# RARRES2 (Retinoic acid receptor responder protein 2), Homo sapiens [Q99969]

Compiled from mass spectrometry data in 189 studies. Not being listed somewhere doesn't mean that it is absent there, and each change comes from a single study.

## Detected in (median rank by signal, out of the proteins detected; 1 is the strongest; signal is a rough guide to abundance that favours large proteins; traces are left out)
* outer annulus fibrosus: rank 160 of 1500 (1 study)
* NP/inner annulus fibrosus: rank 140 of 990 (1 study)
* nucleus pulposus: rank 130 of 830 (1 study)
* inner annulus fibrosus: rank 150 of 970 (1 study)
* aqueous humor: rank 150 of 740 (6 studies, 60 to 300)
* germinal vesicle oocytes: rank 530 of 6000 (1 study)
* vitreous humor: rank 180 of 600 (4 studies, 120 to 390)
* cartilage: rank 200 of 620 (1 study)
* follicular fluid: rank 260 of 980 (1 study)
* cerebrospinal fluid: rank 240 of 780 (25 studies, middle half 200 to 290)
* intervertebral disc: rank 350 of 1400 (1 study)
* aortic valve: rank 730 of 3800 (1 study)
* blood plasma: rank 330 of 650 (10 studies, middle half 310 to 360)
* articular cartilage: rank 360 of 630 (3 studies, 230 to 390)
* urine: rank 640 of 2000 (7 studies, 270 to 1600)
* thoracic aorta: rank 1400 of 6800 (1 study)
* 2-cell embryo: rank 1300 of 6100 (1 study)
* blood platelets: rank 880 of 2600 (2 studies, 670 to 1100)
* femoral artery: rank 1100 of 3600 (1 study)
* amniotic fluid: rank 780 of 1700 (2 studies, 620 to 940)
* meninges: rank 1100 of 3100 (1 study)
* carotid atherosclerotic plaque: rank 1300 of 4400 (1 study)
* bile: rank 950 of 2000 (2 studies, 940 to 970)
* semen: rank 900 of 1800 (1 study)
* carotid artery: rank 1000 of 2200 (1 study)
* drain fluid: rank 730 of 1100 (1 study)
* exocrine pancreas parenchyma: rank 1700 of 5900 (1 study)
* infrarenal aorta: rank 1200 of 2300 (1 study)
* uterine fluid: rank 1200 of 2400 (1 study)
* mitral valve: rank 1100 of 1900 (2 studies, 360 to 1900)
* exocrine pancreas: rank 2200 of 6700 (1 study)
* pancreas: rank 1300 of 2600 (3 studies, 1300 to 1400)
* peripheral blood mononuclear cells: rank 2100 of 6500 (2 studies, 840 to 3400)
* surgical drain fluid: rank 1100 of 1700 (1 study)
* lung: rank 2400 of 8300 (2 studies, 1400 to 3500)
* seminal vesicle: rank 1200 of 1800 (1 study)
* pancreatic tumor: rank 2500 of 8200 (2 studies, 1600 to 3500)
* adrenal gland: rank 2200 of 6300 (3 studies, 2000 to 2500)
* subcutaneous adipose tissue: rank 2000 of 4800 (2 studies, 1500 to 2400)
* skin: rank 2000 of 4800 (1 study)
* oocytes: rank 1300 of 1900 (1 study)
* platelets: rank 1800 of 3500 (5 studies, 840 to 2000)
* skeletal muscle fibers: rank 1900 of 3200 (1 study)
* visceral adipose tissue: rank 1600 of 2300 (1 study)
* kidney: rank 1900 of 3200 (2 studies, 1500 to 2400)
* prostate: rank 1700 of 2500 (1 study)
* tear fluid: rank 1900 of 2900 (2 studies, 1600 to 2100)
* skull bone marrow: rank 2300 of 4300 (1 study)
* pancreatic stroma: rank 2600 of 5300 (1 study)
* liver spheroids: rank 2800 of 5900 (1 study)
* hepatocyte spheroids: rank 2200 of 3700 (1 study)
* blastocyst: rank 2900 of 5800 (1 study)
* left atrium: rank 2800 of 5300 (1 study)
* stem cell-derived cardiomyocyte aggregates: rank 2400 of 4000 (1 study)
* right atrial appendage: rank 2400 of 3900 (1 study)
* skull: rank 2200 of 3300 (1 study)
* midbrain organoids: rank 3300 of 6300 (1 study)
* breast: rank 3500 of 7300 (1 study)
* anterior lens capsule: rank 3100 of 5500 (1 study)
* right atrium: rank 3000 of 5200 (2 studies, 2800 to 3300)
* liver metastasis: rank 3500 of 7000 (1 study)
* ovarian tumor: rank 3800 of 7300 (3 studies, 3700 to 3900)
* peripheral blood leukemia cells: rank 3300 of 5600 (1 study)
* induced pluripotent stem cells: rank 3900 of 7900 (6 studies, 2600 to 4800)
* cerebral organoids: rank 3800 of 6900 (2 studies, 3500 to 4000)
* occipital artery: rank 2900 of 4200 (1 study)
* melanoma: rank 3300 of 4800 (1 study)
* colon mucosa: rank 3300 of 4900 (1 study)
* liver: rank 3900 of 6600 (4 studies, 180 to 4900)
* craniopharyngioma: rank 3500 of 5300 (1 study)
* kidney cortex: rank 3800 of 6200 (1 study)
* pancreatic neuroendocrine neoplasm: rank 4100 of 7000 (1 study)
* interventricular septum: rank 3600 of 5400 (1 study)
* dermal fibroblasts: rank 3700 of 5700 (1 study)
* ARPE-19 cells: rank 4500 of 8300 (1 study)
* esophagus: rank 4000 of 6000 (1 study)
* synovial membrane: rank 4300 of 7000 (1 study)
* embryoid bodies: rank 5100 of 8900 (1 study)
* kidney tubulointerstitium: rank 4500 of 6800 (1 study)
* foreskin fibroblasts: rank 5400 of 9000 (1 study)
* head and neck squamous cell carcinoma tumor: rank 5600 of 9200 (1 study)
* embryonic stem cells: rank 6500 of 9300 (2 studies, 6300 to 6700)

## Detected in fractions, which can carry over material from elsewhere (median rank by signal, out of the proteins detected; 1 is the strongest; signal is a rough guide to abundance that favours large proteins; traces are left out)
* Man-13 embryonic stem cells, culture medium: rank 28 of 2300 (1 study)
* HepaRG cells, culture medium: rank 18 of 260 (1 study)
* induced pluripotent stem cells, culture medium: rank 48 of 1600 (1 study)
* aorta, heparin cation exchange peak: rank 98 of 1900 (1 study)
* myotubes, culture medium: rank 170 of 2500 (1 study)
* articular cartilage explants, culture medium: rank 73 of 460 (1 study)
* primary hepatocytes, culture medium: rank 140 of 870 (1 study)
* platelets, secretome: rank 210 of 1900 (1 study)
* aqueous humor, depleted of abundant proteins: rank 140 of 530 (1 study)
* cerebrospinal fluid, bead-enriched fraction: rank 190 of 880 (1 study)
* adipose-derived stem cells, culture medium: rank 180 of 700 (1 study)
* blood plasma, depleted of abundant proteins: rank 320 of 2200 (6 studies, 120 to 390)
* cerebrospinal fluid, extracellular vesicles: rank 250 of 1300 (1 study)
* mesenchymal stromal cells, extracellular vesicles: rank 380 of 2200 (1 study)
* ARPE-19 cells, late endosomes: rank 400 of 2400 (1 study)
* SW480 cells, culture medium: rank 510 of 3700 (2 studies, 460 to 550)
* ARPE-19 cells, extracellular vesicles: rank 350 of 1700 (1 study)
* adipocytes, culture medium: rank 370 of 1600 (1 study)
* ARPE-19 cells, early endosomes: rank 510 of 2600 (1 study)
* colorectal cancer organoids, culture medium: rank 650 of 3700 (1 study)
* aorta, whole extract: rank 590 of 2000 (1 study)

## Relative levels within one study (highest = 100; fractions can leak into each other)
* white adipose tissue 100, stromal vascular fraction 35, adipocytes 35
* fractions of aorta: heparin cation exchange peak 100, whole extract 6, anion exchange late peak 3

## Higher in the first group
* end of surgery vs before surgery, in serum of patients undergoing elective major surgery: 1.7-fold (n=20)
* 1% blood spike-in vs no blood, in cerebrospinal fluid from human donors: 5.2-fold (n=4)
* STM METTL3 inhibitor vs DMSO, in secreted proteins in conditioned medium of cultured human cells: 1.4-fold (n=4)
* conversion into adipocyte-like cells vs non-converted fibroblasts, in normal human dermal fibroblasts cultured in vitro: quantified only in Adipocyte-like (n=6)
* embryoid body differentiation vs undifferentiated stem cells, in embryoid bodies differentiated from human HS980 embryonic stem cells vs human HS980 embryonic stem cells: 1.5-fold (n=3)
* 5 µM clomiphene citrate (24 h) vs untreated, in secretome of human fallopian tube secretory epithelial cells expanded in culture from tubal tissue: 2.1-fold (n=3)
* non-peripartum cardiomyopathy vs healthy donors, in left ventricular myocardium of adult women: 1.5-fold (n=4)
* iPSC 201B7 vs parental dermal fibroblasts, in human induced pluripotent stem cells 201B7 vs human dermal fibroblasts HDF1388 in culture: quantified only in iPSC (n=3)
* hepatocellular carcinoma tumor vs adjacent non-tumor tissue, in liver tissue from patients with hepatocellular carcinoma: 3.1-fold (n=124)
* hepatocellular carcinoma tumor vs matched adjacent non-tumor tissue, in liver tissue of hepatocellular carcinoma patients: 3.2-fold (n=8)
* hepatocellular carcinoma tumor vs adjacent non-tumorous liver, in immune cell-depleted cell pellets (tumor, hepatocyte and stromal cells) from liver tissue of patients with hepatocellular carcinoma: 2-fold (n=29)
* crenolanib vs PDGFB, in conditioned medium of human pancreatic stellate cells: 3-fold (n=3)
* CKD stage 5 vs CKD stage 1, in urine of adult people: 6-fold (n=9)

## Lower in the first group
* HSL siRNA knockdown vs control GFP siRNA, in conditioned medium of human adipocytes differentiated in culture from adipose-derived stem cells: 2.3-fold (n=8)
* adrenocortical tumour vs normal adrenal tissue, in adrenal gland tissue from children: 1.7-fold (n=32)
* LPS (24 h) vs untreated, in differentiated polarized monolayers of human ARPE-19 cells: 1.3-fold (n=3)
* first postoperative day vs before surgery, in serum of patients undergoing elective major surgery: 1.9-fold (n=20)
* triple-negative breast tumor vs matched adjacent non-tumor tissue, in surgically resected breast tissue from patients with triple-negative breast cancer: 1.5-fold (n=9)
* cortical organoids (IDMA medium) vs undifferentiated iPSCs, in 10-week cortical organoids differentiated from human induced pluripotent stem cells vs human induced pluripotent stem cells (UCLiOO017-A-1 line): quantified only in iPSC (n=3)
* embryoid body differentiation vs undifferentiated stem cells, in embryoid bodies differentiated from human H9 embryonic stem cells vs human H9 embryonic stem cells: 1.5-fold (n=3)
* neoplastic parenchyma vs histologically healthy acinar parenchyma, in microdissected parenchymal regions of pancreas from pancreatic ductal adenocarcinoma patients: 7.7-fold (n=9)
* 5 µM tebufenpyrad (24 h) vs DMSO solvent control, in culture medium of differentiated human HepaRG cells: 3.3-fold (n=3)
* 10 µM tebufenpyrad (24 h) vs DMSO solvent control, in culture medium of differentiated human HepaRG cells: 15-fold (n=3)
* 10 µM tebufenpyrad vs DMSO solvent control, 4 h, in culture medium of differentiated human HepaRG cells: 3.3-fold (n=3)
* 10 µM tebufenpyrad vs DMSO solvent control, 8 h, in culture medium of differentiated human HepaRG cells: 2.8-fold (n=3)
* 10 µM tebufenpyrad vs DMSO solvent control, 24 h, in culture medium of differentiated human HepaRG cells: 4.9-fold (n=3)
* diclofenac plus interleukin-6 vs interleukin-6 alone, in human HepG2 hepatoma cells: 2.3-fold (n=3)
* acetaminophen vs DMSO vehicle, in human HepG2 hepatoma cells: 1.7-fold (n=3)
* diclofenac vs DMSO vehicle, in human HepG2 hepatoma cells: 2.1-fold (n=3)
* 5 uM alpha-amanitin (24 h) vs DMSO control, in secretome (conditioned medium) of human Huh-7 cells: 1.5-fold (n=2)
* induced hepatocytes vs iPSCs, both control, in induced hepatocytes differentiated from human iPSCs in culture vs human induced pluripotent stem cells: quantified only in iPSC control (n=5)
* day 1 vs day 0 of neuronal differentiation, in H9 human embryonic stem cells differentiating into induced neurons by NGN2 induction: 5.3-fold (n=2)
* day 2 vs day 0 of neuronal differentiation, in H9 human embryonic stem cells differentiating into induced neurons by NGN2 induction: 22-fold (n=2)
* day 4 vs day 0 of neuronal differentiation, in H9 human embryonic stem cells differentiating into induced neurons by NGN2 induction: 31-fold (n=2)
* day 6 vs day 0 of neuronal differentiation, in H9 human embryonic stem cells differentiating into induced neurons by NGN2 induction: 39-fold (n=2); this study has 3 more such comparisons
* day 7 of neuronal induction vs undifferentiated iPSCs, in human iPSC-derived cells carrying doxycycline-inducible NGN2, cultured feeder-free: quantified only in iPSC (n=3)
* day 14 of neuronal induction vs undifferentiated iPSCs, in human iPSC-derived cells carrying doxycycline-inducible NGN2, cultured feeder-free: quantified only in iPSC (n=3)
* aneurysm tissue without thrombus vs control aorta, in infrarenal abdominal aorta tissue from human adults: 2.4-fold (n=5)
* day 17 of differentiation vs day 0, in human induced pluripotent stem cells differentiated into keratinocytes in culture: quantified only in Day 0 (n=5)
* day 3 of neuronal differentiation vs undifferentiated iPSCs, in human KOLF2.1J iPSCs differentiated into neurons in culture: quantified only in day 0 (n=5)
* TGF-β1 vs untreated, in conditioned medium of human LX-2 hepatic stellate cell line: 2.9-fold (n=4)
* acinar cell carcinoma vs normal, in formalin-fixed paraffin-embedded pancreas tissue from people: 2.1-fold (n=9)
* pancreatic ductal adenocarcinoma vs normal, in formalin-fixed paraffin-embedded pancreas tissue from people: 3.7-fold (n=9)
* diclofenac (6 h) vs untreated, in primary human hepatocytes in culture: 2.1-fold (n=3)
* 12 h after enzymatic dissociation vs undissociated monolayer, in human induced pluripotent stem cell-derived retinal pigment epithelium monolayers: 2.7-fold (n=3)
* 48 h after enzymatic dissociation vs undissociated monolayer, in human induced pluripotent stem cell-derived retinal pigment epithelium monolayers: 1.4-fold (n=3)
* reconditioning with whole blood vs decellularized, in tissue-engineered human veins: 1.7-fold (n=15)

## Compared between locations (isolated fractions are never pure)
* anion exchange early peak vs protein extract, in guanidine-HCl extracts of thoracic aortic aneurysm tissue from patients: 15-fold lower (n=3)
* heparin cation exchange peak vs protein extract, in guanidine-HCl extracts of thoracic aortic aneurysm tissue from patients: 17-fold higher (n=4)
* left atrium vs left ventricle, in human heart tissue biopsies from patients undergoing mitral valve surgery: 2.7-fold higher (n=3)
* islets vs exocrine tissue, non-pregnant, in Homo sapiens: 6.4-fold lower (n=6)
* subacromial bursa vs supraspinatus tendon, in Homo sapiens: 2.9-fold lower (n=7)
* whole adipose tissue vs stromal vascular fraction, in Homo sapiens: 2.8-fold higher (n=7)